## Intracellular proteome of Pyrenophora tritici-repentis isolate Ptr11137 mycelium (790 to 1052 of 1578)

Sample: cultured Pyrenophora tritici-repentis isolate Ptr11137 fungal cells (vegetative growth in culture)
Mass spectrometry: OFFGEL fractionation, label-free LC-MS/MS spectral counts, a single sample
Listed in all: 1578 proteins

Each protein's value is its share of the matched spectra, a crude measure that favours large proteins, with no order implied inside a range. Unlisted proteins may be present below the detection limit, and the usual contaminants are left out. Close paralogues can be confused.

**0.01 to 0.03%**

| gene or accession | name |
| --- | --- |
| PTRT_00023 | Pyrenophora tritici-repentis protein phosphatase family protein (816 aa) |
| PTRT_00047 | Pyrenophora tritici-repentis glutaredoxin domain containing protein (103 aa) |
| PTRT_00163 | Pyrenophora tritici-repentis Arp2/3 complex subunit (185 aa) |
| PTRT_00196 | Pyrenophora tritici-repentis phenylalanyl-tRNA synthetase beta chain (594 aa) |
| PTRT_00218 | Pyrenophora tritici-repentis pre-mRNA-processing protein 45 (558 aa) |
| PTRT_00252 | Pyrenophora tritici-repentis RNA 2'-phosphotransferase (328 aa) |
| PTRT_00254 | Pyrenophora tritici-repentis conserved hypothetical protein (158 aa) |
| PTRT_00311 | Pyrenophora tritici-repentis formyltetrahydrofolate deformylase hydrolase (283 aa) |
| PTRT_00315 | Pyrenophora tritici-repentis conserved hypothetical protein (295 aa) |
| PTRT_00333 | Pyrenophora tritici-repentis glutathione S-transferase II (268 aa) |
| PTRT_00338 | Pyrenophora tritici-repentis short chain dehydrogenase (267 aa) |
| PTRT_00344 | Pyrenophora tritici-repentis hypothetical protein (133 aa) |
| PTRT_00396 | Pyrenophora tritici-repentis Rho1 guanine nucleotide exchange factor 1 (1274 aa) |
| PTRT_00414 | Pyrenophora tritici-repentis serine/threonine-protein phosphatase 6 (356 aa) |
| PTRT_00441 | Pyrenophora tritici-repentis splicing factor 3a subunit 2 (236 aa) |
| PTRT_00476 | Pyrenophora tritici-repentis protein arginine N-methyltransferase HSL7 (800 aa) |
| PTRT_00492 | Pyrenophora tritici-repentis dihydroorotate dehydrogenase (366 aa) |
| PTRT_00525 | Pyrenophora tritici-repentis zinc finger containing protein (340 aa) |
| PTRT_00544 | Pyrenophora tritici-repentis haloacid dehalogenase-like hydrolase (244 aa) |
| PTRT_00634 | Pyrenophora tritici-repentis hypothetical protein (880 aa) |
| PTRT_00657 | Pyrenophora tritici-repentis aminomethyltransferase, mitochondrial precursor (366 aa) |
| PTRT_00668 | Pyrenophora tritici-repentis conserved hypothetical protein (457 aa) |
| PTRT_00670 | Pyrenophora tritici-repentis conserved hypothetical protein (354 aa) |
| PTRT_00671 | Pyrenophora tritici-repentis hypothetical protein (256 aa) |
| PTRT_00802 | Pyrenophora tritici-repentis conserved hypothetical protein (70 aa) |
| PTRT_00833 | Pyrenophora tritici-repentis U1 snRNP-associated protein Usp104 (777 aa) |
| PTRT_00844 | Pyrenophora tritici-repentis branched-chain-amino-acid aminotransferase (415 aa) |
| PTRT_00880 | Pyrenophora tritici-repentis homogentisate 1,2-dioxygenase (475 aa) |
| PTRT_00885 | Pyrenophora tritici-repentis conserved hypothetical protein (348 aa) |
| PTRT_00929 | Pyrenophora tritici-repentis GPI anchored CFEM domain containing protein (202 aa) |
| PTRT_00944 | Pyrenophora tritici-repentis agmatinase, mitochondrial precursor (398 aa) |
| PTRT_01072 | Pyrenophora tritici-repentis esterase/lipase/thioesterase (344 aa) |
| PTRT_01082 | Pyrenophora tritici-repentis S-phase kinase-associated protein 1A (171 aa) |
| PTRT_01084 | Pyrenophora tritici-repentis Xaa-Pro dipeptidase (595 aa) |
| PTRT_01112 | Pyrenophora tritici-repentis 3-oxoacyl-(acyl-carrier-protein) reductase (253 aa) |
| PTRT_01121 | Pyrenophora tritici-repentis conserved hypothetical protein (2348 aa) |
| PTRT_01137 | Pyrenophora tritici-repentis SNF2 family ATP-dependent chromatin-remodeling factor snf21 (1274 aa) |
| PTRT_01182 | Pyrenophora tritici-repentis conserved hypothetical protein (247 aa) |
| PTRT_01193 | Pyrenophora tritici-repentis NAD dependent epimerase/dehydratase family protein (354 aa) |
| PTRT_01200 | Pyrenophora tritici-repentis cyanovirin-N family protein (107 aa) |
| PTRT_01214 | Pyrenophora tritici-repentis conserved hypothetical protein (809 aa) |
| PTRT_01224 | Pyrenophora tritici-repentis conserved hypothetical protein (232 aa) |
| PTRT_01345 | Pyrenophora tritici-repentis pentafunctional AROM polypeptide (426 aa) |
| PTRT_01424 | Pyrenophora tritici-repentis extragenic suppressor of kinetochore protein 1 (977 aa) |
| PTRT_01441 | Pyrenophora tritici-repentis conserved hypothetical protein (281 aa) |
| PTRT_01448 | Pyrenophora tritici-repentis fructose-1,6-bisphosphatase (351 aa) |
| PTRT_01484 | Pyrenophora tritici-repentis lysophospholipase 3 precursor (576 aa) |
| PTRT_01529 | Pyrenophora tritici-repentis platelet-activating factor acetylhydrolase IB alpha subunit (462 aa) |
| PTRT_01746 | Pyrenophora tritici-repentis Sec23/Sec24 family protein (1020 aa) |
| PTRT_01759 | Pyrenophora tritici-repentis asparaginyl-tRNA synthetase (266 aa) |
| PTRT_01852 | Pyrenophora tritici-repentis conserved hypothetical protein (664 aa) |
| PTRT_01883 | Pyrenophora tritici-repentis cell pattern formation-associated protein stuA (629 aa) |
| PTRT_01980 | Pyrenophora tritici-repentis ubiquitin-conjugating enzyme E2-16 kDa (148 aa) |
| PTRT_01986 | Pyrenophora tritici-repentis Hsp90 co-chaperone Cdc37 (516 aa) |
| PTRT_01988 | Pyrenophora tritici-repentis clathrin light chain (254 aa) |
| PTRT_02003 | Pyrenophora tritici-repentis tyrosyl-tRNA synthetase (454 aa) |
| PTRT_02033 | Pyrenophora tritici-repentis conserved hypothetical protein (236 aa) |
| PTRT_02062 | Pyrenophora tritici-repentis hypothetical protein (9694 aa) |
| PTRT_02092 | Pyrenophora tritici-repentis glyoxylate reductase (336 aa) |
| PTRT_02158 | Pyrenophora tritici-repentis DNA replication licensing factor mcm4 (1016 aa) |
| PTRT_02200 | Pyrenophora tritici-repentis conserved hypothetical protein (292 aa) |
| PTRT_02207 | Pyrenophora tritici-repentis 26S proteasome non-ATPase regulatory subunit 11 (424 aa) |
| PTRT_02336 | Pyrenophora tritici-repentis mitochondrial precursor proteins import receptor (629 aa) |
| PTRT_02392 | Pyrenophora tritici-repentis NAD synthetase 1 (730 aa) |
| PTRT_02451 | Pyrenophora tritici-repentis conserved hypothetical protein (316 aa) |
| PTRT_02459 | Pyrenophora tritici-repentis sorbose reductase SOU1 (277 aa) |
| PTRT_02529 | Pyrenophora tritici-repentis CCR4-NOT transcription complex (632 aa) |
| PTRT_02540 | Pyrenophora tritici-repentis alpha-centractin (380 aa) |
| PTRT_02594 | Pyrenophora tritici-repentis neutral ceramidase precursor (751 aa) |
| PTRT_02595 | Pyrenophora tritici-repentis dipeptidase domain containing protein (523 aa) |
| PTRT_02624 | Pyrenophora tritici-repentis beta-xylosidase (Exo-beta-(1,4)-xylanase) (330 aa) |
| PTRT_02685 | Pyrenophora tritici-repentis multiprotein-bridging factor 1 (159 aa) |
| PTRT_02796 | Pyrenophora tritici-repentis conserved hypothetical protein (213 aa) |
| PTRT_02843 | Pyrenophora tritici-repentis conserved hypothetical protein (352 aa) |
| PTRT_02916 | Pyrenophora tritici-repentis aldehyde dehydrogenase (499 aa) |
| PTRT_03023 | Pyrenophora tritici-repentis nudix hydrolase 1 (146 aa) |
| PTRT_03052 | Pyrenophora tritici-repentis conserved hypothetical protein (695 aa) |
| PTRT_03061 | Pyrenophora tritici-repentis chitin binding protein (495 aa) |
| PTRT_03084 | Pyrenophora tritici-repentis conserved hypothetical protein (314 aa) |
| PTRT_03123 | Pyrenophora tritici-repentis NADP-dependent L-serine/L-allo-threonine dehydrogenase (265 aa) |
| PTRT_03125 | Pyrenophora tritici-repentis carboxypeptidase Y precursor (488 aa) |
| PTRT_03130 | Pyrenophora tritici-repentis GMP synthase (542 aa) |
| PTRT_03280 | Pyrenophora tritici-repentis histone H2A (135 aa) |
| PTRT_03305 | Pyrenophora tritici-repentis conserved hypothetical protein (899 aa) |
| PTRT_03328 | Pyrenophora tritici-repentis ADP-ribosylation factor-binding protein GGA1 (645 aa) |
| PTRT_03361 | Pyrenophora tritici-repentis uracil-DNA glycosylase (306 aa) |
| PTRT_03385 | Pyrenophora tritici-repentis 40S ribosomal protein S26E (123 aa) |
| PTRT_03438 | Pyrenophora tritici-repentis proteasome subunit alpha type-1 (257 aa) |
| PTRT_03442 | Pyrenophora tritici-repentis cytochrome b-c1 complex subunit 2, mitochondrial precursor (459 aa) |
| PTRT_03539 | Pyrenophora tritici-repentis hypothetical protein (59 aa) |
| PTRT_03563 | Pyrenophora tritici-repentis conserved hypothetical protein (335 aa) |
| PTRT_03574 | Pyrenophora tritici-repentis retinol dehydrogenase 12 (347 aa) |
| PTRT_03594 | Pyrenophora tritici-repentis predicted protein (878 aa) |
| PTRT_03609 | Pyrenophora tritici-repentis aldehyde dehydrogenase (1118 aa) |
| PTRT_03623 | Pyrenophora tritici-repentis NADH-ubiquinone oxidoreductase 75 kDa subunit, mitochondrial precursor (710 aa) |
| PTRT_03633 | Pyrenophora tritici-repentis oxalate decarboxylase oxdD (459 aa) |
| PTRT_03664 | Pyrenophora tritici-repentis cellular nucleic acid binding protein (190 aa) |
| PTRT_03733 | Pyrenophora tritici-repentis UDP-glucose 4-epimerase (307 aa) |
| PTRT_03836 | Pyrenophora tritici-repentis Poly(A)+ RNA export protein (363 aa) |
| PTRT_03840 | Pyrenophora tritici-repentis endosulphine family protein (148 aa) |
| PTRT_03855 | Pyrenophora tritici-repentis ethanolamine-phosphate cytidylyltransferase (490 aa) |
| PTRT_03857 | Pyrenophora tritici-repentis N-acetyltransferase complex ARD1 subunit (220 aa) |
| PTRT_03957 | Pyrenophora tritici-repentis hypothetical protein (415 aa) |
| PTRT_04008 | Pyrenophora tritici-repentis glucosidase I (814 aa) |
| PTRT_04114 | Pyrenophora tritici-repentis ribonucleoside-diphosphate reductase large chain (796 aa) |
| PTRT_04120 | Pyrenophora tritici-repentis conserved hypothetical protein (794 aa) |
| PTRT_04138 | Pyrenophora tritici-repentis myo-inositol-1(or 4)-monophosphatase (156 aa) |
| PTRT_04159 | Pyrenophora tritici-repentis 40S ribosomal protein S23 (146 aa) |
| PTRT_04208 | Pyrenophora tritici-repentis non-specific lipid-transfer protein (458 aa) |
| PTRT_04213 | Pyrenophora tritici-repentis conserved hypothetical protein (171 aa) |
| PTRT_04248 | Pyrenophora tritici-repentis isoamyl alcohol oxidase (453 aa) |
| PTRT_04261 | Pyrenophora tritici-repentis copper radical oxidase (924 aa) |
| PTRT_04421 | Pyrenophora tritici-repentis casein kinase I isoform gamma-3 (450 aa) |
| PTRT_04455 | Pyrenophora tritici-repentis 3-phytase A precursor (558 aa) |
| PTRT_04465 | Pyrenophora tritici-repentis hypothetical protein (652 aa) |
| PTRT_04473 | Pyrenophora tritici-repentis beta-glucosidase (481 aa) |
| PTRT_04491 | Pyrenophora tritici-repentis NIMA-interacting protein TinC (982 aa) |
| PTRT_04546 | Pyrenophora tritici-repentis arrestin (462 aa) |
| PTRT_04558 | Pyrenophora tritici-repentis FAD binding domain containing protein (510 aa) |
| PTRT_04642 | Pyrenophora tritici-repentis S-(hydroxymethyl)glutathione dehydrogenase (440 aa) |
| PTRT_04663 | Pyrenophora tritici-repentis conserved hypothetical protein (435 aa) |
| PTRT_04672 | Pyrenophora tritici-repentis conserved hypothetical protein (587 aa) |
| PTRT_04707 | Pyrenophora tritici-repentis deubiquitination-protection protein dph1 (461 aa) |
| PTRT_04708 | Pyrenophora tritici-repentis quinone oxidoreductase (340 aa) |
| PTRT_04933 | Pyrenophora tritici-repentis hypothetical protein (351 aa) |
| PTRT_04945 | Pyrenophora tritici-repentis conserved hypothetical protein (145 aa) |
| PTRT_04958 | Pyrenophora tritici-repentis ThiJ/PfpI family protein (230 aa) |
| PTRT_04959 | Pyrenophora tritici-repentis acetylxylan esterase precursor (452 aa) |
| PTRT_05109 | Pyrenophora tritici-repentis phasmid Socket Absent family protein (691 aa) |
| PTRT_05151 | Pyrenophora tritici-repentis conserved hypothetical protein (107 aa) |
| PTRT_05294 | Pyrenophora tritici-repentis conserved hypothetical protein (451 aa) |
| PTRT_05389 | Pyrenophora tritici-repentis conserved hypothetical protein (623 aa) |
| PTRT_05398 | Pyrenophora tritici-repentis 60S ribosomal protein L37a (93 aa) |
| PTRT_05486 | Pyrenophora tritici-repentis hypothetical protein (231 aa) |
| PTRT_05575 | Pyrenophora tritici-repentis DNA-directed RNA polymerase subunit D (335 aa) |
| PTRT_05597 | Pyrenophora tritici-repentis ubiquitin-conjugating enzyme E2 N (150 aa) |
| PTRT_05692 | Pyrenophora tritici-repentis small COPII coat GTPase sar1 (168 aa) |
| PTRT_05716 | Pyrenophora tritici-repentis glutamate carboxypeptidase 2 (708 aa) |
| PTRT_05900 | Pyrenophora tritici-repentis rRNA biogenesis protein RRP5 (1761 aa) |
| PTRT_06121 | Pyrenophora tritici-repentis hypothetical protein (245 aa) |
| PTRT_06163 | Pyrenophora tritici-repentis conserved hypothetical protein (198 aa) |
| PTRT_06326 | Pyrenophora tritici-repentis class I alpha-mannosidase 1A (943 aa) |
| PTRT_06356 | Pyrenophora tritici-repentis fructosyl-amino acid oxidase (433 aa) |
| PTRT_06363 | Pyrenophora tritici-repentis RING finger domain containing protein (778 aa) |
| PTRT_06377 | Pyrenophora tritici-repentis conserved hypothetical protein (284 aa) |
| PTRT_06433 | Pyrenophora tritici-repentis acetylcholinesterase precursor (551 aa) |
| PTRT_06505 | Pyrenophora tritici-repentis predicted protein (295 aa) |
| PTRT_06533 | Pyrenophora tritici-repentis proteasome subunit alpha type-4 (254 aa) |
| PTRT_06649 | Pyrenophora tritici-repentis conserved hypothetical protein (218 aa) |
| PTRT_06651 | Pyrenophora tritici-repentis conserved hypothetical protein (429 aa) |
| PTRT_06788 | Pyrenophora tritici-repentis beta-xylosidase (757 aa) |
| PTRT_06791 | Pyrenophora tritici-repentis acetamidase (533 aa) |
| PTRT_06792 | Pyrenophora tritici-repentis hypothetical protein (420 aa) |
| PTRT_06802 | Pyrenophora tritici-repentis sterigmatocystin 8-O-methyltransferase precursor (445 aa) |
| PTRT_06805 | Pyrenophora tritici-repentis eukaryotic peptide chain release factor GTP-binding subunit (719 aa) |
| PTRT_06910 | Pyrenophora tritici-repentis aspartyl aminopeptidase (506 aa) |
| PTRT_06933 | Pyrenophora tritici-repentis aflatoxin B1 aldehyde reductase member 2 (334 aa) |
| PTRT_06956 | Pyrenophora tritici-repentis predicted protein (231 aa) |
| PTRT_07060 | Pyrenophora tritici-repentis 2-succinylbenzoate-CoA ligase (556 aa) |
| PTRT_07129 | Pyrenophora tritici-repentis nuclear movement protein (191 aa) |
| PTRT_07147 | Pyrenophora tritici-repentis sorting nexin-3 (143 aa) |
| PTRT_07196 | Pyrenophora tritici-repentis conserved hypothetical protein (293 aa) |
| PTRT_07210 | Pyrenophora tritici-repentis ANTH domain containing protein (1051 aa) |
| PTRT_07213 | Pyrenophora tritici-repentis 3-hydroxyisobutyrate dehydrogenase, mitochondrial precursor (434 aa) |
| PTRT_07224 | Pyrenophora tritici-repentis RRM domain containing protein (403 aa) |
| PTRT_07277 | Pyrenophora tritici-repentis 6-phosphogluconolactonase (262 aa) |
| PTRT_07306 | Pyrenophora tritici-repentis predicted protein (445 aa) |
| PTRT_07327 | Pyrenophora tritici-repentis phosphoribosylaminoimidazole-succinocarboxamide synthase (302 aa) |
| PTRT_07408 | Pyrenophora tritici-repentis 60S ribosomal protein L37 (95 aa) |
| PTRT_07410 | Pyrenophora tritici-repentis acetyltransferase, GNAT family (166 aa) |
| PTRT_07545 | Pyrenophora tritici-repentis dipeptidyl aminopeptidase B (881 aa) |
| PTRT_07560 | Pyrenophora tritici-repentis PWWP domain containing protein (583 aa) |
| PTRT_07614 | Pyrenophora tritici-repentis NAD dependent epimerase/dehydratase family protein (378 aa) |
| PTRT_07627 | Pyrenophora tritici-repentis cystathionine gamma-lyase (412 aa) |
| PTRT_07651 | Pyrenophora tritici-repentis 3-hydroxyanthranilate 3,4-dioxygenase (184 aa) |
| PTRT_07719 | Pyrenophora tritici-repentis conserved hypothetical protein (289 aa) |
| PTRT_07880 | Pyrenophora tritici-repentis conserved hypothetical protein (1232 aa) |
| PTRT_07889 | Pyrenophora tritici-repentis F-actin-capping protein subunit beta (325 aa) |
| PTRT_08068 | Pyrenophora tritici-repentis splicing factor U2AF 65 kDa subunit (573 aa) |
| PTRT_08095 | Pyrenophora tritici-repentis cytoplasmic dynein 1 intermediate chain 2 (700 aa) |
| PTRT_08112 | Pyrenophora tritici-repentis succinate dehydrogenase flavoprotein subunit, mitochondrial precursor (648 aa) |
| PTRT_08115 | Pyrenophora tritici-repentis RNA binding domain containing protein (320 aa) |
| PTRT_08174 | Pyrenophora tritici-repentis ser/Thr protein phosphatase family (622 aa) |
| PTRT_08175 | Pyrenophora tritici-repentis hypothetical protein (559 aa) |
| PTRT_08180 | Pyrenophora tritici-repentis uricase (301 aa) |
| PTRT_08201 | Pyrenophora tritici-repentis conserved hypothetical protein (131 aa) |
| PTRT_08249 | Pyrenophora tritici-repentis 12-oxophytodienoate reductase 1 (367 aa) |
| PTRT_08478 | Pyrenophora tritici-repentis riboflavin synthase alpha chain (237 aa) |
| PTRT_08518 | Pyrenophora tritici-repentis succinyl-CoA ligase beta-chain (444 aa) |
| PTRT_08584 | Pyrenophora tritici-repentis non-histone chromosomal protein 6 (107 aa) |
| PTRT_08638 | Pyrenophora tritici-repentis dolichol-phosphate mannosyltransferase (245 aa) |
| PTRT_08644 | Pyrenophora tritici-repentis acetolactate synthase, mitochondrial precursor (691 aa) |
| PTRT_08751 | Pyrenophora tritici-repentis MYB and HSA domain containing protein (1457 aa) |
| PTRT_08757 | Pyrenophora tritici-repentis 60S ribosomal protein L36 (107 aa) |
| PTRT_08824 | Pyrenophora tritici-repentis ribose-5-phosphate isomerase (285 aa) |
| PTRT_08856 | Pyrenophora tritici-repentis conserved hypothetical protein (431 aa) |
| PTRT_08918 | Pyrenophora tritici-repentis conserved hypothetical protein (387 aa) |
| PTRT_08960 | Pyrenophora tritici-repentis UDP-glucose 4-epimerase (376 aa) |
| PTRT_09051 | Pyrenophora tritici-repentis conserved hypothetical protein (277 aa) |
| PTRT_09054 | Pyrenophora tritici-repentis conserved hypothetical protein (249 aa) |
| PTRT_09063 | Pyrenophora tritici-repentis predicted protein (318 aa) |
| PTRT_09158 | Pyrenophora tritici-repentis norsolorinic acid reductase (385 aa) |
| PTRT_09226 | Pyrenophora tritici-repentis 1,3-beta-glucanosyltransferase gel3 precursor (560 aa) |
| PTRT_09229 | Pyrenophora tritici-repentis conserved hypothetical protein (281 aa) |
| PTRT_09314 | Pyrenophora tritici-repentis peptidyl-prolyl cis-trans isomerase ssp1 (195 aa) |
| PTRT_09406 | Pyrenophora tritici-repentis hypothetical protein (256 aa) |
| PTRT_09584 | Pyrenophora tritici-repentis CTP synthase (582 aa) |
| PTRT_09590 | Pyrenophora tritici-repentis phosphoprotein phosphatase (565 aa) |
| PTRT_09597 | Pyrenophora tritici-repentis sorbose reductase SOU1 (296 aa) |
| PTRT_09726 | Pyrenophora tritici-repentis reduced viability upon starvation protein 167 (426 aa) |
| PTRT_09803 | Pyrenophora tritici-repentis thymine dioxygenase (343 aa) |
| PTRT_09836 | Pyrenophora tritici-repentis spermidine synthase (293 aa) |
| PTRT_09911 | Pyrenophora tritici-repentis DNA-binding protein SMUBP-2 (1080 aa) |
| PTRT_09949 | Pyrenophora tritici-repentis hypothetical protein (101 aa) |
| PTRT_09998 | Pyrenophora tritici-repentis mannose-6-phosphate isomerase (456 aa) |
| PTRT_10056 | Pyrenophora tritici-repentis conserved hypothetical protein (186 aa) |
| PTRT_10063 | Pyrenophora tritici-repentis versicolorin reductase (269 aa) |
| PTRT_10118 | Pyrenophora tritici-repentis quinone oxidoreductase (344 aa) |
| PTRT_10119 | Pyrenophora tritici-repentis conserved hypothetical protein (161 aa) |
| PTRT_10143 | Pyrenophora tritici-repentis 3-phytase B precursor (474 aa) |
| PTRT_10185 | Pyrenophora tritici-repentis pre-mRNA-splicing factor rse1 (1248 aa) |
| PTRT_10225 | Pyrenophora tritici-repentis conserved hypothetical protein (506 aa) |
| PTRT_10264 | Pyrenophora tritici-repentis peptide methionine sulfoxide reductase msrB/msrA (185 aa) |
| PTRT_10311 | Pyrenophora tritici-repentis beta-lactamase (395 aa) |
| PTRT_10332 | Pyrenophora tritici-repentis conserved hypothetical protein (407 aa) |
| PTRT_10343 | Pyrenophora tritici-repentis epoxide hydrolase 1 (399 aa) |
| PTRT_10372 | Pyrenophora tritici-repentis conserved hypothetical protein (296 aa) |
| PTRT_10456 | Pyrenophora tritici-repentis dienelactone hydrolase (413 aa) |
| PTRT_10535 | Pyrenophora tritici-repentis glutamate decarboxylase (590 aa) |
| PTRT_10539 | Pyrenophora tritici-repentis bile acid 7-dehydroxylase 1/3 (287 aa) |
| PTRT_10615 | Pyrenophora tritici-repentis RING-6 protein (309 aa) |
| PTRT_10688 | Pyrenophora tritici-repentis oxysterol binding protein (530 aa) |
| PTRT_10706 | Pyrenophora tritici-repentis calcium/calmodulin-dependent protein kinase type 2 (635 aa) |
| PTRT_10741 | Pyrenophora tritici-repentis conserved hypothetical protein (511 aa) |
| PTRT_10794 | Pyrenophora tritici-repentis RNA binding protein (1108 aa) |
| PTRT_10804 | Pyrenophora tritici-repentis NADP-dependent alcohol dehydrogenase C (358 aa) |
| PTRT_10857 | Pyrenophora tritici-repentis predicted protein (302 aa) |
| PTRT_10911 | Pyrenophora tritici-repentis conserved hypothetical protein (220 aa) |
| PTRT_10920 | Pyrenophora tritici-repentis phosphoribosylformylglycinamidine synthase (1367 aa) |
| PTRT_10937 | Pyrenophora tritici-repentis conserved hypothetical protein (817 aa) |
| PTRT_10983 | Pyrenophora tritici-repentis 1,3-beta-glucanosyltransferase gel1 precursor (453 aa) |
| PTRT_11000 | Pyrenophora tritici-repentis NADH pyrophosphatase (395 aa) |
| PTRT_11035 | Pyrenophora tritici-repentis cleavage and polyadenylation specificity factor subunit 5 (262 aa) |
| PTRT_11049 | Pyrenophora tritici-repentis predicted protein (116 aa) |
| PTRT_11076 | Pyrenophora tritici-repentis phospholipase/Carboxylesterase superfamily protein (245 aa) |
| PTRT_11096 | Pyrenophora tritici-repentis NOT2 family protein (484 aa) |
| PTRT_11151 | Pyrenophora tritici-repentis 6-phosphogluconate dehydrogenase 2 (313 aa) |
| PTRT_11164 | Pyrenophora tritici-repentis RNA polymerase II accessory factor (422 aa) |
| PTRT_11181 | Pyrenophora tritici-repentis predicted protein (335 aa) |
| PTRT_11209 | Pyrenophora tritici-repentis aldoxime dehydratase (333 aa) |
| PTRT_11275 | Pyrenophora tritici-repentis leucine aminopeptidase 2 (390 aa) |
| PTRT_11311 | Pyrenophora tritici-repentis methylenetetrahydrofolate reductase 2 (647 aa) |
| PTRT_11326 | Pyrenophora tritici-repentis myosin light polypeptide 6 (158 aa) |
| PTRT_11366 | Pyrenophora tritici-repentis predicted protein (232 aa) |
| PTRT_11397 | Pyrenophora tritici-repentis coatomer subunit beta (957 aa) |
| PTRT_11475 | Pyrenophora tritici-repentis hypothetical protein (221 aa) |
| PTRT_11524 | Pyrenophora tritici-repentis conserved hypothetical protein (321 aa) |
| PTRT_11590 | Pyrenophora tritici-repentis hypothetical protein similar to DSBA oxidoreductase (220 aa) |
| PTRT_11669 | Pyrenophora tritici-repentis chaperone protein dnaJ (421 aa) |
| PTRT_11684 | Pyrenophora tritici-repentis ubiquitin carboxyl-terminal hydrolase 14 (802 aa) |
| PTRT_11698 | Pyrenophora tritici-repentis predicted protein (356 aa) |
| PTRT_11702 | Pyrenophora tritici-repentis conserved hypothetical protein (646 aa) |
| PTRT_11869 | Pyrenophora tritici-repentis conserved hypothetical protein (320 aa) |